RRM domain-containing protein (VIT_19s0090g00280), Vitis vinifera

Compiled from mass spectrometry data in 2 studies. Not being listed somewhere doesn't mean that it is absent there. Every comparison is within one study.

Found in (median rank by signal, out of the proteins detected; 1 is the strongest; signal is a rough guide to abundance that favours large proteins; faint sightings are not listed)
- berry mesocarp | no. 420 of 1400 (1 study)
- leaf petiole (Vitis vinifera with Grapevine red blotch virus) | no. 950 of 4000 (1 study)
- leaf petiole | no. 1400 of 3900 (1 study)